# Protein MTSS 1 (Mtss1), Mus musculus

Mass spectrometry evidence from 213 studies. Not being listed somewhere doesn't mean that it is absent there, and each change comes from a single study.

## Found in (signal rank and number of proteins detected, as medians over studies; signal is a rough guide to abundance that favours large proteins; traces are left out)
mast cells; no. 810 of 6600 (1 study)
mini-oocytes; no. 990 of 6000 (1 study)
cerebellum; no. 1300 of 5500 (9 studies, middle half 1200 to 1600)
peritoneal exudate cells; no. 1300 of 4700 (1 study)
glomeruli; no. 2100 of 9700 (1 study)
full-grown oocytes; no. 1400 of 4200 (1 study)
peritoneal mast cells; no. 1700 of 4700 (1 study)
macrophages; no. 1800 of 5500 (2 studies, 1300 to 2400)
ML-1 cells; no. 2100 of 7000 (1 study)
spleen B cells; no. 2000 of 5900 (2 studies, 1400 to 2600)
podocytes; no. 1600 of 3500 (1 study)
Hoxb8-derived macrophages; no. 1700 of 4300 (1 study)
bone marrow-derived macrophages; no. 2100 of 6100 (9 studies, middle half 1500 to 2200)
late 1-cell embryo; no. 2000 of 5200 (2 studies, 1900 to 2000)
J774A.1 cells; no. 2200 of 5900 (1 study)
liver sinusoidal endothelial cells; no. 2300 of 6500 (1 study)
late 2-cell embryo; no. 2300 of 5200 (2 studies, 2000 to 2600)
peritoneal macrophages; no. 2600 of 6800 (1 study)
glomerulus; no. 2500 of 6100 (3 studies, 1600 to 2900)
RAW264.7 cells; no. 2300 of 5100 (4 studies, 1300 to 3200)
1-cell embryo; no. 1600 of 2500 (1 study)
kidney glomerulus; no. 3100 of 8800 (1 study)
lung fibroblasts; no. 2900 of 7100 (1 study)
MII oocytes; no. 2600 of 5200 (2 studies, 2200 to 3000)
hepatocytes; no. 2600 of 5300 (2 studies, 880 to 4300)
liver; no. 2700 of 5600 (50 studies, middle half 2300 to 3100)
E0771 cells; no. 2800 of 6000 (1 study)
Th17 cells; no. 2800 of 6000 (1 study)
IMG microglial cells; no. 3200 of 7700 (2 studies, 2900 to 3600)
cortical neurons; no. 3000 of 6200 (4 studies, 2800 to 4300)
pancreas; no. 3300 of 7400 (2 studies, 2900 to 3600)
induced regulatory T cells; no. 2300 of 3800 (1 study)
glomerular endothelial cells; no. 2400 of 4000 (1 study)
embryonic stem cells; no. 2900 of 5500 (14 studies, middle half 2600 to 3100)
B cells; no. 3200 of 6800 (2 studies, 2800 to 3500)
bone marrow pro/pre-B cells; no. 2500 of 4200 (1 study)
brain; no. 3300 of 7400 (13 studies, middle half 3000 to 4300)
spleen; no. 3600 of 8200 (6 studies, 2700 to 5100)
BMA3.1A7 cells; no. 3000 of 5500 (1 study)
gonadal white adipocytes; no. 3500 of 7600 (1 study)
MH22a cells; no. 3200 of 6300 (1 study)
pluripotent stem cells; no. 3400 of 7000 (1 study)
osteoclasts; no. 2400 of 3500 (1 study)
C2C12 cells; no. 3300 of 6100 (2 studies, 3200 to 3300)
liver endothelial cells; no. 2700 of 4100 (1 study)
immortalized bone marrow-derived macrophages; no. 2700 of 3900 (4 studies, 1600 to 3700)
kidney tubules; no. 3300 of 6100 (2 studies, 2900 to 3800)
preosteoclasts; no. 3200 of 5600 (1 study)
naive CD4+ T cells; no. 2900 of 4500 (1 study)
pancreatic islets; no. 3700 of 7200 (4 studies, 3200 to 5300)
primary neurons; no. 4200 of 9200 (1 study)
alveolar macrophages; no. 2800 of 4000 (1 study)
embryo head; no. 3800 of 7400 (1 study)
dorsal root ganglion; no. 3600 of 6600 (2 studies, 3300 to 3900)
retina; no. 3800 of 7500 (2 studies, 2800 to 4900)
hippocampus; no. 4000 of 8000 (2 studies, 3000 to 4900)
cortical neurons (Mus musculus with West Nile virus); no. 3100 of 4800 (1 study)
brown adipose tissue; no. 3500 of 6000 (4 studies, 2800 to 5200)
liver-recruited macrophages; no. 3100 of 4600 (1 study)
CD4+ T cells; no. 3900 of 7200 (4 studies, 3700 to 5500)
BV-2 cells; no. 3600 of 6200 (3 studies, 2900 to 4000)
CD8+ T cells; no. 4100 of 7800 (2 studies, 3600 to 4500)
activated B cells; no. 4200 of 7800 (2 studies, 4100 to 4300)
hepatoma cells; no. 4400 of 8600 (1 study)
neocortex; no. 3400 of 5100 (1 study)
embryonic cerebral cortex; no. 3800 of 6200 (2 studies, 3200 to 4400)
lymph node T cells; no. 4100 of 7000 (1 study)
immortalized macrophages; no. 3500 of 4900 (1 study)
γδT17 cells; no. 3900 of 6100 (1 study)
adipose tissue; no. 4000 of 6500 (1 study)
kidney; no. 4200 of 7000 (4 studies, 2300 to 4600)
brain endothelial cells; no. 3800 of 5500 (3 studies, 2000 to 4600)
thalamus; no. 4800 of 8800 (1 study)
bEnd.3 cells; no. 3900 of 5600 (1 study)
sciatic nerve; no. 4500 of 7100 (2 studies, 4300 to 4800)
pancreatic cancer cells; no. 4600 of 7100 (1 study)
thoracic aorta; no. 4900 of 7900 (1 study)
cultured microglia; no. 4700 of 7000 (1 study)
striatum; no. 4800 of 7200 (2 studies, 4400 to 5300)
somites; no. 5100 of 7800 (1 study)
spermatogonia; no. 4900 of 7300 (1 study)
lung; no. 5000 of 7400 (6 studies, 1700 to 5700)
T cells; no. 5100 of 7400 (1 study)
anterior presomitic mesoderm; no. 5200 of 7800 (1 study)
subcutaneous adipose tissue; no. 6000 of 8700 (1 study)
visceral adipose tissue; no. 6100 of 8700 (1 study)

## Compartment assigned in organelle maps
plasma membrane (UniProt gives cytoplasm and cytoskeleton); E14TG2a cells

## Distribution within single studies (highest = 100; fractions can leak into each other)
podocytes 100, glomerular endothelial cells 38
brain 100, liver 100, kidney 46
late 1-cell embryo 100, late 2-cell embryo 72, 4-cell embryo 56, MII oocytes 49, down to blastocyst 32
BV-2 cells 100, cultured microglia 42, microglia 4
cerebellum 100, hippocampus 8, cerebral cortex 4
liver 100, brain 71, kidney 51
cerebellum 100, tectum 13, septum 10, striatum 9, down to frontal cortex 5
fractions of 4T1 cells: small extracellular vesicles 100, motile vesicles 51, large extracellular vesicles 50, 2800 g pellet 42, down to blebbisomes 22

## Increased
Myc knockout vs control — splenic follicular B cells from mice, sorted and activated in culture with anti-IgM and IL-4 for 24 h — 1.5-fold (n=3)
MYCi361 vs untreated, both activated — primary B cells from mouse lymph nodes — 1.9-fold (n=3)
TLR9 ligand added vs none, in wild-type B cells stimulated with anti-IgM and anti-CD40 — splenic CD23+ B cells from mice, purified and stimulated in vitro — 2.1-fold (n=4)
TLR9 ligand added vs none, in Rock1 knockout B cells stimulated with anti-IgM and anti-CD40 — splenic CD23+ B cells from mice, purified and stimulated in vitro — 2.1-fold (n=4)
midostaurin (100 nM, 24 h) vs untreated — subcellular fractions of mouse Ba/F3 cells expressing FLT3-ITD in the juxtamembrane domain — 1.9-fold (n=3)
Compound 27 Elovl1 inhibitor (5 days) vs vehicle — cytoplasmic fraction of bone marrow cells from INR leukemic mice co-cultured with bone marrow endothelial cells — 2-fold (n=3)
FOXK1 overexpression vs empty vector, non-stimulated — primary CD4+ T cells from mice transduced with a Foxk1 vector vs primary CD4+ T cells from mice transduced with an empty vector — 1.7-fold (n=4)
Dot1l knockout vs wild type — mouse CD8 T cells activated and expanded in culture for 8 days — 3.2-fold (n=4)
Usp30 knockout vs wild type, both restimulated with anti-CD3 for 4.5 h plus cycloheximide — in vitro activated cytotoxic T lymphocytes from mouse, maintained in IL-2 — 2.3-fold (n=4)
untreated culture for 12 h vs 0 h — cultured early preimplantation embryos of mice — 4.5-fold (n=2)
XO vs XX wild type — female 1.8 XX mouse embryonic stem cells — 2-fold (n=6)
Ctu1 knockout vs control, both with 50 nM rapamycin — mouse EPP2 pancreatic cancer cells with doxycycline-induced Cas9 — 2.5-fold (n=5)
medium from Atg7 knockout adipocytes vs medium from wild type adipocytes, both on high-fat diet — medium conditioned for 24 h by gonadal white adipose tissue adipocytes from high-fat-diet-fed mice — 1.9-fold (n=4)
late 1-cell embryo vs MII oocyte — mouse oocytes and preimplantation embryos — 1.9-fold (n=3)
NPLC0393 vs no NPLC0393, both with CCl4 — liver of male C57BL/6 mice — 1.4-fold (n=3)
4 weeks vs 1 week of age — liver of C57BL/6J mice — 2.5-fold (n=10)
p62 T352A knock-in vs p62 wild type, both with hepatocyte Atg7 knockout — cytoplasmic fraction of livers from 3-month-old C57BL/6 mice — 2.7-fold
4F mini-oocytes (day 21) vs in vivo fully grown oocytes — oocyte-like cells (mini-oocytes) induced in culture from mouse embryonic stem cells vs fully grown oocytes collected from ovaries of mice — 1.8-fold (n=3)
8F mini-oocytes (day 21) vs in vivo fully grown oocytes — oocyte-like cells (mini-oocytes) induced in culture from mouse embryonic stem cells vs fully grown oocytes collected from ovaries of mice — 2.1-fold (n=3)
bafilomycin A1 vs mock — MutuDC dendritic cell line from mouse — 5.2-fold (n=3)
E15.5 vs E14 — neocortex lysate of CD-1 mice — 1.7-fold (n=3)

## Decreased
LPS + IL-4 stimulation vs naive — primary B cells from mouse lymph nodes, activated in culture — 2.5-fold (n=3)
activated vs naive — primary B cells from mouse lymph nodes — 2.5-fold (n=3)
LPS and IL-4 (24 h) vs naive — CD19+ B cells sorted from lymph nodes of adult C57BL/6 mice — 1.8-fold (n=3)
anti-IgM (40 h) vs naive — B cells purified from lymph nodes of adult C57BL/6 mice — 1.8-fold (n=3)
anti-IgM + anti-CD40 (40 h) vs naive — B cells purified from lymph nodes of adult C57BL/6 mice — 2.9-fold (n=3)
anti-IgM + anti-CD40 + IL-4 (40 h) vs naive — B cells purified from lymph nodes of adult C57BL/6 mice — 2.5-fold (n=3)
LPS (10 ng/ml, 24 h) vs untreated — bone marrow-derived macrophages differentiated in vitro with M-CSF from C57BL/6J mice — 1.9-fold (n=4)
high-fat diet vs normal chow diet — interscapular brown adipose tissue of mice — 1.4-fold (n=4)
200 nM halofuginone (5 h) vs untreated, in eIF2α A/A cells — mouse embryonic fibroblasts with non-phosphorylatable eIF2α (S51A, A/A) — 1.5-fold (n=2)
48 h of epiblast-like cell induction vs untreated — mouse embryonic stem cells (E14TG2a) differentiated towards epiblast-like cells — 2.3-fold (n=4)
72 h of epiblast-like cell induction vs untreated — mouse embryonic stem cells (E14TG2a) differentiated towards epiblast-like cells — 2.8-fold (n=4)
48 h vs 0 h — mouse embryonic stem cell-derived gastruloids — quantified only in 0 h (n=3)
96 h vs 0 h — mouse embryonic stem cell-derived gastruloids — quantified only in 0 h (n=3)
120 h vs 0 h — mouse embryonic stem cell-derived gastruloids — quantified only in 0 h (n=3)
Pam3CSK4 priming then transfected Kdo2-lipid A vs untreated — immortalized bone-marrow-derived macrophages from mice — 3.2-fold (n=3)
LPS (6 h) vs untreated, in MARCKS knockout cells — immortalized mouse macrophages with CRISPR MARCKS knockout — 2.1-fold (n=3)
LPS (24 h) vs untreated, in MARCKS knockout cells — immortalized mouse macrophages with CRISPR MARCKS knockout — 3.2-fold (n=3)
DEN-induced tumor vs saline-treated liver — mitochondria isolated from liver of adult C3H/HeJ mice — 4.3-fold (n=8)
DEN-induced tumor vs nontumor tissue of DEN-treated mice — mitochondria isolated from liver of adult C3H/HeJ mice — 2.4-fold (n=9)
SEKI melanoma xenograft cachexia vs tumour-free controls, females — liver of BALB/c nude mice — 1.4-fold (n=2)
SEKI melanoma xenograft cachexia vs tumour-free controls, males — liver of BALB/c nude mice — 1.3-fold (n=2)
CGI-58 ASO vs control ASO, both on CDAHFD — liver of mice fed a choline-deficient, L-amino acid-defined, high-fat diet — 1.8-fold (n=6)
liver-specific Lonp1 knockout vs wild type — liver of mice — 2-fold (n=3)
hepatocyte-specific Atg7 knockout vs control — cytoplasmic fraction of livers from 3-month-old C57BL/6 mice — 3.8-fold
Neisseria OMVs (50 µg/mL, 24 h) vs PBS — mouse macrophages in culture — 2.1-fold (n=3)
LPS (100 ng/ml, 24 h) vs untrained — macrophages differentiated in culture from mouse Hoxb8 progenitors with M-CSF — 1.6-fold (n=4)
poly(I:C) (10 µg/ml, 24 h) vs untrained — macrophages differentiated in culture from mouse Hoxb8 progenitors with M-CSF — 1.6-fold (n=4)
osmotic stress (sucrose 450 mosm/L, 24 h) vs control medium, both mock transfected — mouse embryonic fibroblast (MEF) cells — 2.1-fold (n=5)
osmotic stress (sucrose 450 mosm/L, 24 h) vs control medium, both Bpgm knockdown — mouse embryonic fibroblast (MEF) cells — 2.5-fold (n=5)
tirapazamine-resistant subline (kept in 5 µM tirapazamine) vs parental line — mouse MH22a hepatoma cells — 1.3-fold (n=3)
cerulein-induced acute pancreatitis vs sham — pancreas of mice — 1.6-fold (n=6)
beta-cell Vps41 knockout vs floxed control — pancreatic islets of female mice — 2.1-fold (n=3)
IFN-γ activation vs resting — phagosomes isolated from RAW264.7 mouse macrophages — 4.2-fold (n=3)
LPS vs untreated, in ROSA control knockout cells — RAW264.7-Dox-Cas9 mouse macrophage cells with Cas9 induced by doxycycline — 1.7-fold (n=3)
zygotene vs leptotene spermatocytes — sorted male germ cells from mouse testis — quantified only in Leptotene (n=3)
IL-1β and IL-23 (psoriatic) vs IL-7 alone (homeostatic) — in vitro-expanded IL-17-producing γδ T cells from mouse lymph nodes — 2-fold (n=12)

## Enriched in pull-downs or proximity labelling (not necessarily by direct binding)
anti-mVenus IP of CPEB1-mVenus vs IgG control IP — immunoprecipitates from mouse C2C12 myoblasts transfected with CPEB1-mVenus — quantified only in WT CPEB1 IP (n=2)
anti-mVenus IP of CPEB1 (T171A, S177A)-mVenus vs IgG control IP — immunoprecipitates from mouse C2C12 myoblasts transfected with CPEB1 (T171A, S177A)-mVenus — quantified only in Mutant CPEB1 IP (n=2)
Advillin-Cre TurboID vs Cre-negative control, both given biotin water — streptavidin pull-downs from L3-L5 dorsal root ganglia of adult mice fed biotin water — quantified only in TurboID neurons (n=8)
KLF5 antibody pull-down vs IgG control — anti-KLF5 and control IgG immunoprecipitations from mouse E14 embryonic stem cells — quantified only in ESC KLF5 (n=3)
PROX1 pull-down vs IgG control — chromatin immunoprecipitates from formaldehyde-crosslinked liver of C57BL/6N mice — quantified only in PROX1 (n=4)

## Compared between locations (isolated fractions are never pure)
MoVes vs small EVs — extracellular vesicles from mouse 4T1 breast cancer cells — 1.7-fold lower (n=3)
cerebellum vs frontal cortex — Mus musculus — 19-fold higher (n=8)
dorsal spinal cord vs dorsal root ganglia — Mus musculus — 2.6-fold lower (n=6)
kidney vs brain — Mus musculus — 2.2-fold lower (n=2)
kidney vs brain — Mus musculus — 1.4-fold lower (n=2)
kidney vs liver, ZT4 — Mus musculus nuclear extract — 3.8-fold lower (n=3)
kidney vs liver, ZT7 — Mus musculus nuclear extract — 2.2-fold lower (n=3)
kidney vs liver, ZT10 — Mus musculus nuclear extract — 4.4-fold lower (n=3)
liver vs brain — Mus musculus — 1.4-fold higher (n=2)
lung vs liver, ZT10 — Mus musculus nuclear extract — 2.9-fold lower (n=3)
podocytes vs endothelial cells — Mus musculus — 2.4-fold higher (n=5)

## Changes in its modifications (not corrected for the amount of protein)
S265 phosphorylation (Q8R1S4): etoposide (0.5 µM, 4 h) vs untreated — mouse embryonic stem cells grown in SILAC medium — 1.5-fold lower (n=2)
S276 phosphorylation (Q8R1S4): 72 h of epiblast-like cell induction vs untreated — mouse embryonic stem cells (E14TG2a) differentiated towards epiblast-like cells — quantified only in 0 min (n=4)
S279 phosphorylation (Q8R1S4): 72 h of epiblast-like cell induction vs untreated — mouse embryonic stem cells (E14TG2a) differentiated towards epiblast-like cells — quantified only in 0 min (n=4)
S280 phosphorylation (Q8R1S4): 72 h of epiblast-like cell induction vs untreated — mouse embryonic stem cells (E14TG2a) differentiated towards epiblast-like cells — quantified only in 0 min (n=4)
S320 phosphorylation (Q8R1S4): 30 min of epiblast-like cell induction vs untreated — mouse embryonic stem cells (E14TG2a) differentiated towards epiblast-like cells — 3.9-fold higher (n=4)
S320 phosphorylation (Q8R1S4): 6 h of epiblast-like cell induction vs untreated — mouse embryonic stem cells (E14TG2a) differentiated towards epiblast-like cells — 7.9-fold lower (n=4)
S320 phosphorylation (Q8R1S4): 72 h of epiblast-like cell induction vs untreated — mouse embryonic stem cells (E14TG2a) differentiated towards epiblast-like cells — 5.5-fold lower (n=4)
S322 phosphorylation (O43312): 4OHT induction of cRAF-ErT2 (2 h) vs non-induced, both with DMSO — Erk1-knockout, Erk2-null mouse embryonic stem cells expressing analogue-sensitive Erk2 Q103A and inducible cRAF-ErT2 — 2.2-fold higher (n=3)
S322 phosphorylation (O43312): 1-NM-PP1 vs DMSO pretreatment, both with 4OHT induction — Erk1-knockout, Erk2-null mouse embryonic stem cells expressing analogue-sensitive Erk2 Q103A and inducible cRAF-ErT2 — 2.1-fold lower (n=3)
S636 phosphorylation (Q8R1S4): insulin (100 nM, 10 min) vs no insulin, in control cells — mouse 3T3-L1 adipocytes differentiated in culture — 2.1-fold higher (n=6)
S636 phosphorylation (Q8R1S4): insulin (100 nM, 10 min) vs no insulin, in MPQ-treated cells — mouse 3T3-L1 adipocytes differentiated in culture — 1.9-fold higher (n=4)
S636 phosphorylation (Q8R1S4): insulin (100 nM, 10 min) vs no insulin, in antimycin A-treated cells — mouse 3T3-L1 adipocytes differentiated in culture — 1.7-fold higher (n=4)
S636 phosphorylation (Q8R1S4): chronic insulin vs untreated, both insulin-stimulated — mouse 3T3-L1 adipocytes differentiated in culture — 1.5-fold higher (n=4)
S636 phosphorylation (Q8R1S4): dexamethasone vs untreated, both insulin-stimulated — mouse 3T3-L1 adipocytes differentiated in culture — 2-fold lower (n=4)
S725 phosphorylation (Q8R1S4): 450 mOsm/l medium vs 350 mOsm/l control, both at 37 °C — quiescent primary lung fibroblasts from mice, grown to confluence in culture — 1.4-fold higher (n=2)
T262 phosphorylation (Q8R1S4): etoposide (0.5 µM, 4 h) vs untreated — mouse embryonic stem cells grown in SILAC medium — 1.5-fold lower (n=2)
T262 phosphorylation (Q8R1S4): long-acting glucagon analogue vs vehicle, chow diet — liver of mice — 1.7-fold lower (n=4)
Y397 phosphotyrosine (Q8R1S4): Fgfr2 lacking exon 18 vs full-length Fgfr2 — mouse NMuMG mammary epithelial cells stably expressing the indicated construct — 7.2-fold higher (n=3)
Y398 phosphotyrosine (Q8R1S4): Fgfr2 lacking exon 18 vs full-length Fgfr2 — mouse NMuMG mammary epithelial cells stably expressing the indicated construct — 12-fold higher (n=3)